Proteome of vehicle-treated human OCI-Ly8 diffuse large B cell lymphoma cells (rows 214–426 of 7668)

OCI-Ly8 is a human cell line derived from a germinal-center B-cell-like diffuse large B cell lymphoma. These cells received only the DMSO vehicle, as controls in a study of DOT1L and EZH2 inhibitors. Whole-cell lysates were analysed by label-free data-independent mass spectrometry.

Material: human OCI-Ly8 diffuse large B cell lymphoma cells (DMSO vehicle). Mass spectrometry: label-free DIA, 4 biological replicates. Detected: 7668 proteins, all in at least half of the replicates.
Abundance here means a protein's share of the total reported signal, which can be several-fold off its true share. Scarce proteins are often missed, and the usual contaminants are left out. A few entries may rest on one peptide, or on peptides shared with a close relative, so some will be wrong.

| gene name | protein id | amount (%) |
| --- | --- | --- |
| SLC25A3 | Q00325 | 0.082 |
| PSMA1 | P25786 | 0.082 |
| PRPF19 | Q9UMS4 | 0.081 |
| RPLP1 | P05386 | 0.081 |
| KPNB1 | Q14974 | 0.08 |
| MTHFD1/MTHFD1L | P11586 | 0.08 |
| ANXA5 | P08758 | 0.08 |
| FUBP1 | Q96AE4 | 0.079 |
| SYNCRIP/HNRNPR | O60506 | 0.079 |
| CCT5 | P48643 | 0.079 |
| MIF | P14174 | 0.078 |
| YBX3/YBX1/YBX2 | P16989 | 0.078 |
| SRSF3 | P84103 | 0.078 |
| RBMX/RBMXL1 | P38159 | 0.078 |
| ANP32A | P39687 | 0.077 |
| DDX39A/DDX39B | O00148 | 0.076 |
| TAGLN2 | P37802 | 0.076 |
| CANX | P27824 | 0.076 |
| GSS | P48637 | 0.076 |
| RPL23A | P62750 | 0.075 |
| PARK7 | Q99497 | 0.075 |
| HLA-A | P04439 | 0.075 |
| RPL36 | Q9Y3U8 | 0.074 |
| RTCB | Q9Y3I0 | 0.074 |
| SEPTIN9 | Q9UHD8 | 0.074 |
| MYH9/MYH10 | P35579 | 0.073 |
| ILF3 | Q12906 | 0.073 |
| VDAC2 | P45880 | 0.073 |
| GDI2 | P50395 | 0.072 |
| H2AC6/H2AC4/H2AC25 | Q93077 | 0.072 |
| HSPA1A/HSPA1B | P0DMV8 | 0.072 |
| RACK1 | P63244 | 0.072 |
| PHGDH | O43175 | 0.072 |
| SNRPD1 | P62314 | 0.072 |
| SRSF6/SRSF4/SRSF5 | Q13247 | 0.071 |
| PRDX3 | P30048 | 0.071 |
| EIF4H | Q15056 | 0.071 |
| SNRPD3 | P62318 | 0.07 |
| ETFB | P38117 | 0.07 |
| SUMO3/SUMO2/SUMO4 | P55854 | 0.069 |
| EEF1B2 | P24534 | 0.068 |
| MT-CO2 | P00403 | 0.068 |
| CDC37 | Q16543 | 0.068 |
| DDX21 | Q9NR30 | 0.068 |
| GOT2 | P00505 | 0.067 |
| IFIH1 | Q9BYX4 | 0.067 |
| ARF5/ARF4/ARF3/… | P84085 | 0.067 |
| HLA-C/HLA-B | P10321 | 0.067 |
| NDE1/NDEL1 | Q9NXR1 | 0.067 |
| SRSF7 | Q16629 | 0.066 |
| MRPL28 | Q13084 | 0.066 |
| STMN1 | P16949 | 0.066 |
| PARP1 | P09874 | 0.066 |
| CBX3 | Q13185 | 0.065 |
| MATR3 | P43243 | 0.065 |
| CYRIB | Q9NUQ9 | 0.065 |
| PSMB1 | P20618 | 0.065 |
| PHB1 | P35232 | 0.065 |
| DHX9 | Q08211 | 0.064 |
| C9orf78 | Q9NZ63 | 0.064 |
| BZW2 | Q9Y6E2 | 0.064 |
| PSMA6 | P60900 | 0.064 |
| UBE2N/UBE2NL | P61088 | 0.063 |
| PSMA4 | P25789 | 0.063 |
| ACLY | P53396 | 0.063 |
| KHDRBS1 | Q07666 | 0.063 |
| GNPDA1/GNPDA2 | P46926 | 0.063 |
| TCERG1 | O14776 | 0.063 |
| GMFB/GMFG | P60983 | 0.063 |
| CCT3 | P49368 | 0.062 |
| ITGB2 | P05107 | 0.062 |
| BPNT1 | O95861 | 0.062 |
| RPL39/RPL39P5 | P62891 | 0.062 |
| FKBP1A | P62942 | 0.061 |
| LRPPRC | P42704 | 0.061 |
| GSPT1/GSPT2 | P15170 | 0.061 |
| ARHGDIA | P52565 | 0.06 |
| PCBP1 | Q15365 | 0.06 |
| SP100/HMGB1 | P23497 | 0.06 |
| RHOA/RHOC | P61586 | 0.059 |
| MYL6/MYL6B | P60660 | 0.059 |
| G3BP1 | Q13283 | 0.059 |
| RPS27 | P42677 | 0.058 |
| RBM14 | Q96PK6 | 0.058 |
| COX6C | P09669 | 0.058 |
| ALYREF | Q86V81 | 0.058 |
| PSAT1 | Q9Y617 | 0.057 |
| DBN1 | Q16643 | 0.057 |
| CD74 | P04233 | 0.057 |
| ARPC5 | O15511 | 0.056 |
| PABPC1 | P11940 | 0.056 |
| RPS24 | P62847 | 0.056 |
| RNF20 | Q5VTR2 | 0.056 |
| GARS1 | P41250 | 0.056 |
| RPL26/RPL26L1 | P61254 | 0.056 |
| NSF | P46459 | 0.056 |
| STMN2 | Q93045 | 0.056 |
| PDLIM1 | O00151 | 0.055 |
| PABPC4/PABPC1 | Q13310 | 0.055 |
| TMEM109 | Q9BVC6 | 0.055 |
| EIF3I | Q13347 | 0.055 |
| ATP5PO | P48047 | 0.054 |
| ACTR2 | P61160 | 0.054 |
| PPIF | P30405 | 0.054 |
| MCM5 | P33992 | 0.054 |
| EIF3F | O00303 | 0.053 |
| RAB1B | Q9H0U4 | 0.053 |
| GMPS | P49915 | 0.053 |
| AKR1B1/AKR1B15 | P15121 | 0.053 |
| UBA1 | P22314 | 0.053 |
| RPS15 | P62841 | 0.053 |
| HSPH1 | Q92598 | 0.053 |
| NUDC | Q9Y266 | 0.053 |
| IDH2 | P48735 | 0.053 |
| CACYBP | Q9HB71 | 0.052 |
| MCM7 | P33993 | 0.052 |
| FAU | P62861 | 0.052 |
| FH | P07954 | 0.052 |
| ARF3/ARF1 | P61204 | 0.052 |
| FBL | P22087 | 0.052 |
| SEPTIN7 | Q16181 | 0.052 |
| CRLF3 | Q8IUI8 | 0.051 |
| RPS28 | P62857 | 0.051 |
| SND1 | Q7KZF4 | 0.051 |
| CDC5L | Q99459 | 0.051 |
| CLTC | Q00610 | 0.051 |
| PSMA5 | P28066 | 0.051 |
| PDIA4 | P13667 | 0.051 |
| FABP5 | Q01469 | 0.05 |
| COQ3 | Q9NZJ6 | 0.05 |
| ACAT2 | Q9BWD1 | 0.05 |
| SNRPB/SNRPN | P14678 | 0.05 |
| GANAB | Q14697 | 0.05 |
| FASN | P49327 | 0.05 |
| TUBB4B | P68371 | 0.049 |
| ATIC | P31939 | 0.049 |
| XAB2 | Q9HCS7 | 0.049 |
| SRP14 | P37108 | 0.049 |
| RBM8A | Q9Y5S9 | 0.049 |
| PSMA2 | P25787 | 0.049 |
| RAB7A | P51149 | 0.049 |
| NAP1L1 | P55209 | 0.049 |
| DIDO1 | Q9BTC0 | 0.049 |
| WDR1 | O75083 | 0.048 |
| SRSF1 | Q07955 | 0.048 |
| ILF2 | Q12905 | 0.048 |
| FKBP3 | Q00688 | 0.048 |
| PPA2 | Q9H2U2 | 0.048 |
| VCP | P55072 | 0.048 |
| TPM3 | P06753 | 0.048 |
| NUDT21 | O43809 | 0.048 |
| WASHC4 | Q2M389 | 0.048 |
| RCSD1 | Q6JBY9 | 0.047 |
| PSMD2 | Q13200 | 0.047 |
| YWHAH | Q04917 | 0.047 |
| DLD | P09622 | 0.047 |
| H2BC11 | P06899 | 0.047 |
| MCM4 | P33991 | 0.047 |
| KRAS/HRAS | P01116 | 0.046 |
| RPL32 | P62910 | 0.046 |
| RAC2/RAC1/RAC3 | P15153 | 0.046 |
| P4HB | P07237 | 0.046 |
| PHB2 | Q99623 | 0.046 |
| PSMA7/PSMA8 | O14818 | 0.045 |
| PRDX6 | P30041 | 0.045 |
| EIF4G1 | Q04637 | 0.045 |
| SLC3A2 | P08195 | 0.045 |
| ATP1A1/ATP1A3/ATP1A2 | P05023 | 0.045 |
| SAP18 | O00422 | 0.045 |
| TRIM25 | Q14258 | 0.045 |
| ARCN1 | P48444 | 0.045 |
| ELAVL1 | Q15717 | 0.045 |
| ATP5PB | P24539 | 0.045 |
| U2AF2 | P26368 | 0.045 |
| PSMD3 | O43242 | 0.045 |
| PSME2 | Q9UL46 | 0.044 |
| PPA1 | Q15181 | 0.044 |
| EBP | Q15125 | 0.044 |
| TMPO | P42167 | 0.044 |
| MAT2A | P31153 | 0.044 |
| RPS21 | P63220 | 0.044 |
| PSMA3 | P25788 | 0.044 |
| UQCRC1/PMPCB | P31930 | 0.044 |
| ATP5F1C | P36542 | 0.044 |
| MVD | P53602 | 0.044 |
| CHCHD3 | Q9NX63 | 0.043 |
| RPN1 | P04843 | 0.043 |
| ST13/ST13P5/ST13P4 | P50502 | 0.043 |
| SNX3 | O60493 | 0.043 |
| LAMP1 | P11279 | 0.043 |
| GART | P22102 | 0.043 |
| EIF3L | Q9Y262 | 0.043 |
| BZW1 | Q7L1Q6 | 0.043 |
| TXNDC17 | Q9BRA2 | 0.043 |
| RPL36A/RPL36AL | P83881 | 0.043 |
| ISG15 | P05161 | 0.043 |
| ATP5F1E/ATP5F1EP2 | P56381 | 0.042 |
| TRIM28 | Q13263 | 0.042 |
| RAB15 | P59190 | 0.042 |
| EIF3B | P55884 | 0.042 |
| THRAP3 | Q9Y2W1 | 0.042 |
| MTHFD1L | Q6UB35 | 0.041 |
| TUT4 | Q5TAX3 | 0.041 |
| CAP1 | Q01518 | 0.041 |
| RAB11A/RAB11B | P62491 | 0.041 |
| EIF2S3/EIF2S3B | P41091 | 0.041 |
| HLA-DRA | P01903 | 0.041 |
| DNAJA1 | P31689 | 0.041 |
| ARPC2 | O15144 | 0.041 |
| XRCC6 | P12956 | 0.041 |
| RSL1D1 | O76021 | 0.041 |
| RUVBL2 | Q9Y230 | 0.04 |
| RALY | Q9UKM9 | 0.04 |